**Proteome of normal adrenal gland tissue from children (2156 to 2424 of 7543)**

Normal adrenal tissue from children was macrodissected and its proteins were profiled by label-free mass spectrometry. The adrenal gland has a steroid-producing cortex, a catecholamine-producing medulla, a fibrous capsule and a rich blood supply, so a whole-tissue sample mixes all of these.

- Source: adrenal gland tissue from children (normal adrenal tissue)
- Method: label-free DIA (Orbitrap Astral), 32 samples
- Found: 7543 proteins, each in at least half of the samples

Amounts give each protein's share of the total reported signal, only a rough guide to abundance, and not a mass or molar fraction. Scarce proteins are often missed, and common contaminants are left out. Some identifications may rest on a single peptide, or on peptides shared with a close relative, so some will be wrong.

2156. ABLIM1, Actin-binding LIM protein 1 | 62 ppm, seen in 31 of 32
2157. PFDN4, Prefoldin subunit 4 | 62 ppm
2158. SYNGR1, Synaptogyrin-1 | 62 ppm, seen in 31 of 32
2159. CHGA, Chromogranin-A | 62 ppm, seen in 24 of 32
2160. SMC1A, Structural maintenance of chromosomes protein 1A | 62 ppm
2161. IGHV1-2, Immunoglobulin heavy variable 1-2 | 62 ppm
2162. SNX17, Sorting nexin-17 | 62 ppm
2163. CHP1, Calcineurin B homologous protein 1 | 62 ppm
2164. ITGA6, Integrin alpha-6 | 62 ppm
2165. TM9SF4, Transmembrane 9 superfamily member 4 | 62 ppm
2166. DGAT1, Diacylglycerol O-acyltransferase 1 | 62 ppm
2167. GET4, Golgi to ER traffic protein 4 homolog | 62 ppm
2168. MTA2, Metastasis-associated protein MTA2 | 62 ppm, seen in 31 of 32
2169. DTNA, Dystrobrevin alpha | 62 ppm
2170. SLC25A10, Mitochondrial dicarboxylate carrier | 62 ppm
2171. TCEAL4, Transcription elongation factor A protein-like 4 | 62 ppm, seen in 31 of 32
2172. CPSF6, Cleavage and polyadenylation specificity factor subunit 6 | 62 ppm
2173. PDCD4, Programmed cell death protein 4 | 62 ppm
2174. POLR1D, DNA-directed RNA polymerases I and III subunit RPAC2 | 62 ppm
2175. ABHD11, sn-1-specific diacylglycerol lipase ABHD11 | 62 ppm
2176. BBLN, Bublin coiled-coil protein | 61 ppm, seen in 28 of 32
2177. STAT2, Signal transducer and activator of transcription 2 | 61 ppm
2178. PRPF6, Pre-mRNA-processing factor 6 | 61 ppm
2179. EFNB1, Ephrin-B1 | 61 ppm
2180. FABP4, Fatty acid-binding protein, adipocyte | 61 ppm
2181. MRE11, Double-strand break repair protein MRE11 | 61 ppm
2182. TBCB, Tubulin-folding cofactor B | 61 ppm
2183. COQ9, Ubiquinone biosynthesis protein COQ9, mitochondrial | 61 ppm
2184. MARCKSL1, MARCKS-related protein | 61 ppm
2185. NEXN, Nexilin | 61 ppm
2186. MOB4, MOB-like protein phocein | 61 ppm, seen in 31 of 32
2187. ZC3H15, Zinc finger CCCH domain-containing protein 15 | 61 ppm
2188. POLR2A, DNA-directed RNA polymerase II subunit RPB1 | 61 ppm
2189. DNAJB4, DnaJ homolog subfamily B member 4 | 61 ppm
2190. MSH2, DNA mismatch repair protein Msh2 | 61 ppm
2191. RBM5, RNA-binding protein 5 | 61 ppm
2192. DCTD, Deoxycytidylate deaminase | 61 ppm
2193. AAK1, AP2-associated protein kinase 1 | 61 ppm
2194. AK4, Adenylate kinase 4, mitochondrial | 61 ppm, seen in 28 of 32
2195. IRGQ, Immunity-related GTPase family Q protein | 61 ppm
2196. SLC30A7, Zinc transporter 7 | 61 ppm
2197. SYNPO2, Synaptopodin-2 | 61 ppm
2198. PRPF4, U4/U6 small nuclear ribonucleoprotein Prp4 | 61 ppm
2199. BLOC1S3, Biogenesis of lysosome-related organelles complex 1 subunit 3 | 61 ppm
2200. SHROOM3, Protein Shroom3 | 61 ppm
2201. ATPAF2, ATP synthase mitochondrial F1 complex assembly factor 2 | 60 ppm
2202. CDC42EP4, Cdc42 effector protein 4 | 60 ppm
2203. IDI1, Isopentenyl-diphosphate Delta-isomerase 1 | 60 ppm
2204. ASL, Argininosuccinate lyase | 60 ppm
2205. TMEM165, Putative divalent cation/proton antiporter TMEM165 | 60 ppm
2206. MGP, Matrix Gla protein | 60 ppm
2207. DMD, Dystrophin | 60 ppm
2208. GTF2F2, General transcription factor IIF subunit 2 | 60 ppm
2209. CZIB, CXXC motif containing zinc binding protein | 60 ppm
2210. PTPRA, Receptor-type tyrosine-protein phosphatase alpha | 60 ppm
2211. ARHGEF40, Rho guanine nucleotide exchange factor 40 | 60 ppm
2212. MPI, Mannose-6-phosphate isomerase | 60 ppm
2213. MTREX, Exosome RNA helicase MTR4 | 60 ppm
2214. BNIP1, Vesicle transport protein SEC20 | 60 ppm
2215. UCHL5, Ubiquitin carboxyl-terminal hydrolase isozyme L5 | 60 ppm
2216. FIP1L1, Pre-mRNA 3'-end-processing factor FIP1 | 60 ppm
2217. ITPR2, Inositol 1,4,5-trisphosphate-gated calcium channel ITPR2 | 60 ppm
2218. COQ6, Ubiquinone biosynthesis monooxygenase COQ6, mitochondrial | 60 ppm
2219. SMARCA2, SWI/SNF-related matrix-associated actin-dependent regulator of chromatin subfamily A member 2 | 60 ppm
2220. WASL, Actin nucleation-promoting factor WASL | 60 ppm
2221. ATXN10, Ataxin-10 | 60 ppm
2222. HGH1, Protein HGH1 homolog | 60 ppm
2223. RARRES2, Retinoic acid receptor responder protein 2 | 60 ppm
2224. CHMP4A, Charged multivesicular body protein 4a | 60 ppm
2225. EGFR, Epidermal growth factor receptor | 60 ppm
2226. BCKDK, Branched-chain alpha-ketoacid dehydrogenase kinase | 60 ppm
2227. PAWR, PRKC apoptosis WT1 regulator protein | 60 ppm
2228. PGLYRP2, N-acetylmuramoyl-L-alanine amidase | 60 ppm
2229. VWA5A, von Willebrand factor A domain-containing protein 5A | 60 ppm
2230. TIPRL, TIP41-like protein | 59 ppm
2231. VASN, Vasorin | 59 ppm
2232. RCC1, Regulator of chromosome condensation | 59 ppm
2233. TAPT1, Transmembrane anterior posterior transformation protein 1 homolog | 59 ppm
2234. COG1, Conserved oligomeric Golgi complex subunit 1 | 59 ppm
2235. PEF1, Peflin | 59 ppm
2236. PPP3R1, Calcineurin subunit B type 1 | 59 ppm
2237. ITIH3, Inter-alpha-trypsin inhibitor heavy chain H3 | 59 ppm
2238. NDUFB6, NADH dehydrogenase [ubiquinone] 1 beta subcomplex subunit 6 | 59 ppm, seen in 31 of 32
2239. ENPEP, Glutamyl aminopeptidase | 59 ppm
2240. HMOX2, Heme oxygenase 2 | 59 ppm
2241. TNS3, Tensin-3 | 59 ppm
2242. PPM1A, Protein phosphatase 1A | 59 ppm
2243. WDR18, WD repeat-containing protein 18 | 59 ppm
2244. RTRAF, RNA transcription, translation and transport factor protein | 59 ppm
2245. CPOX, Oxygen-dependent coproporphyrinogen-III oxidase, mitochondrial | 59 ppm
2246. MYCBP, c-Myc-binding protein | 59 ppm
2247. EIF2AK2, Interferon-induced, double-stranded RNA-activated protein kinase | 59 ppm
2248. SUMO1, Small ubiquitin-related modifier 1 | 59 ppm
2249. MRPL58, Large ribosomal subunit protein mL62 | 59 ppm
2250. TUBGCP3, Gamma-tubulin complex component 3 | 59 ppm
2251. BZW1, eIF5-mimic protein 2 | 59 ppm
2252. PAF1, RNA polymerase II-associated factor 1 homolog | 59 ppm
2253. GPAA1, GPI-anchor transamidase component GPAA1 | 59 ppm
2254. TMBIM1, Protein lifeguard 3 | 59 ppm
2255. CYB5R1, NADH-cytochrome b5 reductase 1 | 58 ppm
2256. JCAD, Junctional cadherin 5-associated protein | 58 ppm
2257. PPIE, Peptidyl-prolyl cis-trans isomerase E | 58 ppm
2258. PPP4C, Serine/threonine-protein phosphatase 4 catalytic subunit | 58 ppm
2259. ARHGAP18, Rho GTPase-activating protein 18 | 58 ppm
2260. PLXNA1, Plexin-A1 | 58 ppm, seen in 30 of 32
2261. SORD, Sorbitol dehydrogenase | 58 ppm
2262. SLMAP, Sarcolemmal membrane-associated protein | 58 ppm
2263. RPL7L1, Ribosomal protein uL30-like | 58 ppm
2264. LRRC40, Leucine-rich repeat-containing protein 40 | 58 ppm
2265. SH3BGRL3, SH3 domain-binding glutamic acid-rich-like protein 3 | 58 ppm
2266. RCC2, Protein RCC2 | 58 ppm
2267. ECE1, Endothelin-converting enzyme 1 | 58 ppm
2268. MAP2K2, Dual specificity mitogen-activated protein kinase kinase 2 | 58 ppm
2269. COMMD5, COMM domain-containing protein 5 | 58 ppm
2270. NPC1, NPC intracellular cholesterol transporter 1 | 58 ppm
2271. RAI14, Ankycorbin | 58 ppm
2272. CARS1, Cysteine--tRNA ligase, cytoplasmic | 58 ppm
2273. TTC38, Tetratricopeptide repeat protein 38 | 57 ppm
2274. TMED2, Transmembrane emp24 domain-containing protein 2 | 57 ppm
2275. GOLGA2, Golgin subfamily A member 2 | 57 ppm
2276. BTN3A3, Butyrophilin subfamily 3 member A3 | 57 ppm
2277. TAP1, Antigen peptide transporter 1 | 57 ppm
2278. TMOD3, Tropomodulin-3 | 57 ppm
2279. SNRPA, U1 small nuclear ribonucleoprotein A | 57 ppm
2280. CAMK1, Calcium/calmodulin-dependent protein kinase type 1 | 57 ppm
2281. MFSD1, Lysosomal dipeptide transporter MFSD1 | 57 ppm
2282. RPL23, Large ribosomal subunit protein uL14 | 57 ppm
2283. CLPTM1, Putative lipid scramblase CLPTM1 | 57 ppm
2284. MRPL38, Large ribosomal subunit protein mL38 | 57 ppm
2285. ANKFY1, Rabankyrin-5 | 57 ppm
2286. STXBP2, Syntaxin-binding protein 2 | 57 ppm
2287. VPS45, Vacuolar protein sorting-associated protein 45 | 57 ppm
2288. FKBP10, Peptidyl-prolyl cis-trans isomerase FKBP10 | 57 ppm
2289. CISD2, CDGSH iron-sulfur domain-containing protein 2 | 57 ppm
2290. EXOC3, Exocyst complex component 3 | 57 ppm
2291. CES1, Liver carboxylesterase 1 | 57 ppm, seen in 30 of 32
2292. EXOC8, Exocyst complex component 8 | 57 ppm
2293. DECR2, Peroxisomal 2,4-dienoyl-CoA reductase [(3E)-enoyl-CoA-producing] | 57 ppm
2294. COPS8, COP9 signalosome complex subunit 8 | 57 ppm
2295. NRBP1, Nuclear receptor-binding protein | 57 ppm
2296. OSBPL8, Oxysterol-binding protein-related protein 8 | 57 ppm
2297. GLTP, Glycolipid transfer protein | 57 ppm
2298. CFAP20, Cilia- and flagella-associated protein 20 | 57 ppm
2299. NUB1, NEDD8 ultimate buster 1 | 57 ppm
2300. USP10, Ubiquitin carboxyl-terminal hydrolase 10 | 56 ppm
2301. TIMM50, Mitochondrial import inner membrane translocase subunit TIM50 | 56 ppm
2302. GMFB, Glia maturation factor beta | 56 ppm
2303. NOP2, 28S rRNA (cytosine(4447)-C(5))-methyltransferase | 56 ppm
2304. MRPL23, Large ribosomal subunit protein uL23m | 56 ppm
2305. RPL18A, Large ribosomal subunit protein eL20 | 56 ppm, seen in 31 of 32
2306. LTBP2, Latent-transforming growth factor beta-binding protein 2 | 56 ppm
2307. DFFA, DNA fragmentation factor subunit alpha | 56 ppm
2308. IPO4, Importin-4 | 56 ppm
2309. DNAJC13, DnaJ homolog subfamily C member 13 | 56 ppm
2310. DHX30, ATP-dependent RNA helicase DHX30 | 56 ppm
2311. DUT, Deoxyuridine 5'-triphosphate nucleotidohydrolase, mitochondrial | 56 ppm
2312. IFI16, Gamma-interferon-inducible protein 16 | 56 ppm
2313. PPIL4, Peptidyl-prolyl cis-trans isomerase-like 4 | 56 ppm
2314. PLOD1, Procollagen-lysine,2-oxoglutarate 5-dioxygenase 1 | 56 ppm
2315. TRMT112, Multifunctional methyltransferase subunit TRM112-like protein | 56 ppm
2316. CCS, Copper chaperone for superoxide dismutase | 56 ppm
2317. G3BP1, Ras GTPase-activating protein-binding protein 1 | 56 ppm
2318. SWAP70, Switch-associated protein 70 | 56 ppm
2319. MAPK3, Mitogen-activated protein kinase 3 | 56 ppm
2320. TOM1, Target of Myb1 membrane trafficking protein | 56 ppm
2321. CSTF2T, Cleavage stimulation factor subunit 2 tau variant | 56 ppm
2322. SEC16A, Protein transport protein Sec16A | 56 ppm
2323. RAB24, Ras-related protein Rab-24 | 56 ppm, seen in 31 of 32
2324. VTA1, Vacuolar protein sorting-associated protein VTA1 homolog | 56 ppm
2325. TMX2, Thioredoxin-related transmembrane protein 2 | 56 ppm
2326. OPA1, Dynamin-like GTPase OPA1, mitochondrial | 56 ppm
2327. HINT3, Adenosine 5'-monophosphoramidase HINT3 | 56 ppm
2328. HEBP2, Heme-binding protein 2 | 56 ppm
2329. COQ7, NADPH-dependent 3-demethoxyubiquinone 3-hydroxylase, mitochondrial | 56 ppm
2330. PDE12, 2',5'-phosphodiesterase 12 | 56 ppm
2331. PEG10, Retrotransposon-derived protein PEG10 | 56 ppm, seen in 30 of 32
2332. TMEM205, Transmembrane protein 205 | 56 ppm
2333. SF3A3, Splicing factor 3A subunit 3 | 56 ppm
2334. WASHC4, WASH complex subunit 4 | 56 ppm
2335. SPNS1, Protein spinster homolog 1 | 56 ppm
2336. ACYP1, Acylphosphatase-1 | 56 ppm
2337. CLASP1, CLIP-associating protein 1 | 56 ppm
2338. PDE2A, cGMP-dependent 3',5'-cyclic phosphodiesterase | 56 ppm
2339. RNASE3, Eosinophil cationic protein | 55 ppm, seen in 31 of 32
2340. NHLRC2, NHL repeat-containing protein 2 | 55 ppm
2341. CAPRIN1, Caprin-1 | 55 ppm
2342. PRMT5, Protein arginine N-methyltransferase 5 | 55 ppm
2343. CUTC, Copper homeostasis protein cutC homolog | 55 ppm
2344. UBXN6, UBX domain-containing protein 6 | 55 ppm
2345. PECAM1, Platelet endothelial cell adhesion molecule | 55 ppm
2346. GRSF1, G-rich sequence factor 1 | 55 ppm
2347. DBI, Acyl-CoA-binding protein | 55 ppm, seen in 31 of 32
2348. IPO9, Importin-9 | 55 ppm
2349. BCLAF1, Bcl-2-associated transcription factor 1 | 55 ppm
2350. ACSL3, Fatty acid CoA ligase Acsl3 | 55 ppm
2351. OGA, Protein O-GlcNAcase | 55 ppm
2352. USP15, Ubiquitin carboxyl-terminal hydrolase 15 | 55 ppm
2353. RNF213, E3 ubiquitin-protein ligase RNF213 | 55 ppm
2354. CARD19, Caspase recruitment domain-containing protein 19 | 55 ppm
2355. PFN2, Profilin-2 | 55 ppm
2356. GASK1B, Golgi-associated kinase 1B | 55 ppm, seen in 30 of 32
2357. SRSF4, Serine/arginine-rich splicing factor 4 | 55 ppm
2358. F11R, Junctional adhesion molecule A | 55 ppm
2359. GALNT2, Polypeptide N-acetylgalactosaminyltransferase 2 | 55 ppm
2360. ABCB6, ATP-binding cassette sub-family B member 6 | 55 ppm
2361. GBP2, Guanylate-binding protein 2 | 55 ppm
2362. LGALS9, Galectin-9 | 55 ppm
2363. COPS3, COP9 signalosome complex subunit 3 | 55 ppm
2364. RAB34, Ras-related protein Rab-34 | 55 ppm
2365. MRPL39, Large ribosomal subunit protein mL39 | 55 ppm
2366. OGFR, Opioid growth factor receptor | 55 ppm
2367. RIC8A, Chaperone Ric-8A | 55 ppm
2368. PTPN6, Tyrosine-protein phosphatase non-receptor type 6 | 55 ppm
2369. UBA6, Ubiquitin-like modifier-activating enzyme 6 | 55 ppm
2370. SRRM1, Serine/arginine repetitive matrix protein 1 | 55 ppm
2371. STAT6, Signal transducer and activator of transcription 6 | 55 ppm
2372. QSOX1, Sulfhydryl oxidase 1 | 55 ppm
2373. RPS27L, Ribosomal protein eS27-like | 55 ppm
2374. NUDCD3, NudC domain-containing protein 3 | 55 ppm
2375. MSH6, DNA mismatch repair protein Msh6 | 54 ppm
2376. ARFGAP2, ADP-ribosylation factor GTPase-activating protein 2 | 54 ppm
2377. MRPL22, Large ribosomal subunit protein uL22m | 54 ppm
2378. RMDN1, Regulator of microtubule dynamics protein 1 | 54 ppm
2379. BORCS5, BLOC-1-related complex subunit 5 | 54 ppm
2380. MRPL13, Large ribosomal subunit protein uL13m | 54 ppm, seen in 31 of 32
2381. POLR2C, DNA-directed RNA polymerase II subunit RPB3 | 54 ppm
2382. STAT5A, Signal transducer and activator of transcription 5A | 54 ppm, seen in 30 of 32
2383. PDE5A, cGMP-specific 3',5'-cyclic phosphodiesterase | 54 ppm, seen in 31 of 32
2384. TP53I3, Quinone oxidoreductase PIG3 | 54 ppm
2385. WASF2, Actin-binding protein WASF2 | 54 ppm
2386. SEPHS2, Selenide, water dikinase 2 | 54 ppm
2387. NCSTN, Nicastrin | 54 ppm
2388. C11orf98, Uncharacterized protein C11orf98 | 54 ppm
2389. PTPRC, Receptor-type tyrosine-protein phosphatase C | 54 ppm
2390. RANBP3, Ran-binding protein 3 | 54 ppm
2391. SQSTM1, Sequestosome-1 | 54 ppm
2392. RIDA, 2-iminobutanoate/2-iminopropanoate deaminase | 54 ppm
2393. RPL30, Large ribosomal subunit protein eL30 | 54 ppm
2394. INPP5D, Phosphatidylinositol 3,4,5-trisphosphate 5-phosphatase 1 | 54 ppm, seen in 31 of 32
2395. PHKG2, Phosphorylase b kinase gamma catalytic chain, liver/testis isoform | 54 ppm
2396. NUP214, Nuclear pore complex protein Nup214 | 54 ppm
2397. HCFC1, Host cell factor 1 | 54 ppm
2398. NDUFA12, NADH dehydrogenase [ubiquinone] 1 alpha subcomplex subunit 12 | 54 ppm
2399. RAP2B, Ras-related protein Rap-2b | 54 ppm
2400. PDHX, Pyruvate dehydrogenase protein X component, mitochondrial | 54 ppm
2401. MAPK4, Mitogen-activated protein kinase 4 | 54 ppm, seen in 31 of 32
2402. VWA1, von Willebrand factor A domain-containing protein 1 | 54 ppm
2403. PLGRKT, Plasminogen receptor (KT) | 54 ppm
2404. PLEKHA5, Pleckstrin homology domain-containing family A member 5 | 54 ppm
2405. HCLS1, Hematopoietic lineage cell-specific protein | 54 ppm
2406. FKBP9, Peptidyl-prolyl cis-trans isomerase FKBP9 | 54 ppm
2407. TOMM34, Mitochondrial import receptor subunit TOM34 | 54 ppm, seen in 30 of 32
2408. TRMT10C, tRNA methyltransferase 10 homolog C | 53 ppm
2409. AMPD2, AMP deaminase 2 | 53 ppm
2410. LAS1L, Ribosomal biogenesis protein LAS1L | 53 ppm
2411. RBM15, RNA-binding protein 15 | 53 ppm
2412. RAP1GAP, Rap1 GTPase-activating protein 1 | 53 ppm, seen in 22 of 32
2413. CPSF2, Cleavage and polyadenylation specificity factor subunit 2 | 53 ppm
2414. RPS17, Small ribosomal subunit protein eS17 | 53 ppm
2415. DDX18, ATP-dependent RNA helicase DDX18 | 53 ppm
2416. TARS2, Threonine--tRNA ligase, mitochondrial | 53 ppm
2417. TXN2, Thioredoxin, mitochondrial | 53 ppm
2418. PON2, Serum paraoxonase/arylesterase 2 | 53 ppm
2419. MEGF6, Multiple epidermal growth factor-like domains protein 6 | 53 ppm
2420. TUBB1, Tubulin beta-1 chain | 53 ppm
2421. MYH14, Myosin-14 | 53 ppm
2422. LLGL1, Lethal(2) giant larvae protein homolog 1 | 53 ppm
2423. FBN2, Fibrillin-2 | 53 ppm, seen in 30 of 32
2424. CDC42BPB, Serine/threonine-protein kinase MRCK beta | 53 ppm